== Ark2n – Protein ARK2N in Mus musculus [Q8BH50] ==

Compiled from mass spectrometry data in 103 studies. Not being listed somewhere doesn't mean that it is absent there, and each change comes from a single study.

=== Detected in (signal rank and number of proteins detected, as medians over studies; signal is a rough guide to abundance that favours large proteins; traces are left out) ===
- CGR8 cells [no. 2000 of 6000 (1 study)]
- retina [no. 2100 of 4800 (7 studies, 950 to 3900)]
- cortex [no. 2500 of 6700 (1 study)]
- muscle stem cells [no. 3100 of 6900 (1 study)]
- neural retina [no. 2700 of 5300 (1 study)]
- hepatoma cells [no. 3500 of 8600 (1 study)]
- cerebellum [no. 3300 of 7000 (2 studies, 2900 to 3600)]
- embryonic stem cells [no. 2900 of 5300 (15 studies, middle half 2700 to 3400)]
- blood myeloid cells [no. 3200 of 6000 (1 study)]
- Th2 cells [no. 3500 of 7200 (1 study)]
- hippocampus [no. 3000 of 5100 (6 studies, 2400 to 4500)]
- Pfa1 cells [no. 2600 of 4100 (1 study)]
- embryonic fibroblasts [no. 3900 of 7500 (4 studies, 3300 to 5400)]
- oocytes [no. 3100 of 4700 (2 studies, 2200 to 4000)]
- spinal cord stem cell cultures [no. 4100 of 7700 (1 study)]
- brain [no. 3900 of 6900 (8 studies, middle half 2400 to 4100)]
- cortical neurons [no. 3900 of 7000 (2 studies, 3400 to 4400)]
- cerebral cortex [no. 3900 of 6800 (3 studies, 3600 to 6000)]
- gastruloids [no. 3400 of 5000 (1 study)]
- MIN6 cells [no. 4500 of 8300 (1 study)]
- striatum [no. 4100 of 6700 (2 studies, 3000 to 5100)]
- B16 cells [no. 3700 of 5600 (1 study)]
- NIH-3T3 cells [no. 4000 of 6200 (2 studies, 3900 to 4100)]
- liver [no. 4200 of 6900 (4 studies, 1600 to 6000)]
- ovary [no. 4500 of 7900 (1 study)]
- embryo head [no. 4400 of 7400 (1 study)]
- mini-oocytes [no. 4000 of 6000 (1 study)]
- prefrontal cortex [no. 4200 of 6400 (1 study)]
- glomeruli [no. 5200 of 9700 (1 study)]
- hematopoietic progenitor cells [no. 4400 of 6600 (1 study)]
- microglia [no. 5000 of 8500 (2 studies, 4700 to 5200)]
- spleen [no. 5000 of 8300 (2 studies, 4700 to 5300)]
- B16-F10 cells [no. 4700 of 7400 (1 study)]
- spinal cord macrophages [no. 5100 of 8400 (1 study)]
- hypothalamus [no. 4800 of 7100 (2 studies, 4600 to 4900)]
- testis [no. 5200 of 8400 (1 study)]
- CD8+ T cells [no. 4700 of 6900 (2 studies, 4600 to 4900)]
- forebrain [no. 5100 of 7600 (1 study)]
- podocytes [no. 5100 of 7400 (1 study)]
- kidney [no. 7200 of 11000 (1 study)]

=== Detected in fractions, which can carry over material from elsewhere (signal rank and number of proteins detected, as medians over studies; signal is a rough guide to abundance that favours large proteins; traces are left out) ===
- embryonic stem cells, chromatin [no. 2300 of 7900 (1 study)]

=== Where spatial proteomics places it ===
- cytoplasm [liver]

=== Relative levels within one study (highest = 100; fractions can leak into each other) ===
- brain 100, kidney 35, liver 24
- fractions of neural stem cells: cytosol 100, whole 58, nucleus 8

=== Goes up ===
- brain of C57BL/6J mice; 4 weeks vs 1 week of age: 2.4× (n=9)
- mouse C3H10T1/2 cells; Acly shRNA knockdown vs control: 1.6× (n=3)
- liver of male C57BL/6J mice; cold (5 °C) vs thermoneutral (30 °C), 3 weeks: 1.5× (n=8)

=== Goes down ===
- mouse embryonic fibroblasts and early iPSC colonies during reprogramming with Yamanaka factors; CYLD-deficient vs wild-type, day 3 of reprogramming: 3.3× (n=3)
- mouse embryonic fibroblasts and early iPSC colonies during reprogramming with Yamanaka factors; CYLD-deficient vs wild-type, day 4 of reprogramming: 2.6× (n=3)
- epiblast-like cells differentiated for 48 h from mouse J1 embryonic stem cells vs naive mouse J1 embryonic stem cells cultured in 2i/LIF; epiblast-like cells (48 h differentiation) vs naive embryonic stem cells, both wild type: 2.1× (n=3)
- mouse embryonic stem cell-derived gastruloids; 120 h vs 0 h: 1.6× (n=3)
- heart tissue of mice; heterozygous Chchd10 mutant knock-in vs wild type: 1.9× (n=4)
- CD11b-positive microglia isolated from cerebrum of mice; APP NL-G-F knock-in vs wild type, 12 months old: 8.1× (n=3)
- oocytes isolated from mouse ovaries; postnatal day 15 vs day 10: 3× (n=6)
- primary hepatocytes isolated from liver of adult male C57BL/6NTac mice and 2D-cultured vs liver of adult male C57BL/6NTac mice; 24 h 2D culture of primary hepatocytes vs whole liver: 2.4× (n=8)
- spleen of C57BL/6J mice; 4 weeks vs 1 week of age: 1.6× (n=10)

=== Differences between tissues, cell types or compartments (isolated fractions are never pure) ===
- Mus musculus; isolated brain endothelial cells vs full brain tissue: 5.2× lower (n=4)
- Mus musculus; kidney vs brain: 2.9× lower (n=2)
- Mus musculus; liver vs brain: 4.1× lower (n=2)
- mouse neural stem cells; nucleus vs whole cell input: 6.9× lower (n=4)
- mouse neural stem cells; nucleus vs cytosol: 12× lower (n=4)
- Mus musculus; outer nuclear layer vs photoreceptor segments, in control mice: 2.6× higher (n=6)

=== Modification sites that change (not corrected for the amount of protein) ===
- S145 phosphorylation (Q8BH50): mouse 3T3-L1 adipocytes differentiated in culture; insulin (100 nM, 10 min) vs no insulin, in MPQ-treated cells: quantified only in MPQ insulin (n=4)
- S145 phosphorylation (Q8BH50): ULK1/ULK2 double knockout mouse embryonic fibroblasts; HBSS starvation (1 h) vs fed DMEM, in ULK1-re-expressing cells: 2.2× lower (n=5)
- S145 phosphorylation (Q8BH50): mouse NMuMG mammary epithelial cells stably expressing the indicated construct; Fgfr2 lacking exon 18 overexpression vs GFP: 1.9× higher (n=4)
- S145 phosphorylation (Q8BH50): mouse NMuMG mammary epithelial cells stably expressing the indicated construct; Fgfr2 lacking exon 18 vs full-length Fgfr2: 1.9× higher (n=4)
- S145 phosphorylation (Q8BH50): isolated pancreatic islets of mice; norepinephrine (30 min) vs untreated: 1.4× lower (n=3)
- S147 phosphorylation (Q8BH50): mouse 3T3-L1 adipocytes differentiated in culture; insulin (100 nM, 10 min) vs no insulin, in control cells: quantified only in control insulin (n=6)
- S147 phosphorylation (Q8BH50): ULK1/ULK2 double knockout mouse embryonic fibroblasts; HBSS starvation (1 h) vs fed DMEM, in ULK1-re-expressing cells: 3.5× lower (n=5)
- S176 phosphorylation (Q8BH50): hippocampus of adult male C57BL/6N mice; pilocarpine-induced status epilepticus vs mock treatment, both 4 h after, diazepam given to both: 1.9× lower (n=4)
- S34 phosphorylation (Q8BH50): mouse 3T3-L1 adipocytes differentiated in culture; chronic insulin vs untreated, both insulin-stimulated: 1.7× higher (n=4)
- S34 phosphorylation (Q8BH50): mouse Hepa 1-6 hepatoma cells; 11,12-EET vs DMSO vehicle, 5 min: 2.7× lower (n=4)
- S66 phosphorylation (Q8BH50): mouse 3T3-L1 adipocytes differentiated in culture; insulin (100 nM, 10 min) vs no insulin, in control cells: 1.7× higher (n=6)
- S66 phosphorylation (Q8BH50): mouse 3T3-L1 adipocytes differentiated in culture; insulin (100 nM, 10 min) vs no insulin, in MPQ-treated cells: 2.4× higher (n=4)
- S66 phosphorylation (Q96B23): Erk1-knockout, Erk2-null mouse embryonic stem cells expressing analogue-sensitive Erk2 Q103A and inducible cRAF-ErT2; 4OHT induction of cRAF-ErT2 (2 h) vs non-induced, both with DMSO: 2.5× higher (n=3)
- S66 phosphorylation (Q96B23): Erk1-knockout, Erk2-null mouse embryonic stem cells expressing analogue-sensitive Erk2 Q103A and inducible cRAF-ErT2; 1-NM-PP1 vs DMSO pretreatment, both with 4OHT induction: 2.3× lower (n=3)
- S66 phosphorylation (Q8BH50): left ventricle tissue of adult mice; enalapril and metoprolol vs saline, in sham-operated mice: 2.4× lower (n=6)
- S66 phosphorylation (Q8BH50): liver of mice; AgRP neuron-activating transgene vs control genotype, both with intact Npy, 4 h stimulation: 2.6× higher (n=6)
- S66 phosphorylation (Q8BH50): mouse mammary tumour cells with a conditional p38a (Mapk14) allele, SILAC-labelled cultures, phosphopeptide-enriched; p38a deletion (4-hydroxytamoxifen) vs ethanol vehicle: 2.1× lower (n=7)
- S66 phosphorylation (Q8BH50): muscle bundles of mice; compound 258 (30 min) vs vehicle (30 min): 1.7× higher (n=5)
- S66 phosphorylation (Q8BH50): mouse NIH3T3 cell clones stably expressing human Erk1; day 3 vs day 1 after plating, wild-type Erk1: 2.4× higher (n=3)
- S67 phosphorylation (Q8BH50): mouse 3T3-L1 adipocytes differentiated in culture; insulin (100 nM, 10 min) vs no insulin, in MPQ-treated cells: 6.9× higher (n=4)
- S67 phosphorylation (Q8BH50): mouse 3T3-L1 adipocytes differentiated in culture; antimycin A vs untreated, both insulin-stimulated: 5× higher (n=4)
- S69 phosphorylation (Q8BH50): mouse 3T3-L1 adipocytes differentiated in culture; insulin (100 nM, 10 min) vs no insulin, in MPQ-treated cells: 2.8× higher (n=4)
- S69 phosphorylation (Q96B23): Erk1-knockout, Erk2-null mouse embryonic stem cells expressing analogue-sensitive Erk2 Q103A and inducible cRAF-ErT2; 4OHT induction of cRAF-ErT2 (2 h) vs non-induced, both with DMSO: 1.4× higher (n=3)
- S69 phosphorylation (Q96B23): Erk1-knockout, Erk2-null mouse embryonic stem cells expressing analogue-sensitive Erk2 Q103A and inducible cRAF-ErT2; 1-NM-PP1 vs DMSO pretreatment, both with 4OHT induction: 1.4× lower (n=3)
- S69 phosphorylation (Q8BH50): left ventricle tissue of adult mice; enalapril and metoprolol vs saline, in sham-operated mice: 1.9× lower (n=6)
- S69 phosphorylation (Q8BH50): hippocampus of adult male C57BL/6N mice; pilocarpine-induced status epilepticus vs mock treatment, both 24 h after, diazepam given to both: 1.4× higher (n=4)
- S69 phosphorylation (Q8BH50): mouse NMuMG mammary epithelial cells stably expressing the indicated construct; Fgfr2 lacking exon 18 overexpression vs GFP: 1.7× higher (n=4)
- S76 phosphorylation (Q8BH50): mouse 3T3-L1 adipocytes differentiated in culture; antimycin A vs untreated, both insulin-stimulated: 2.6× higher (n=4)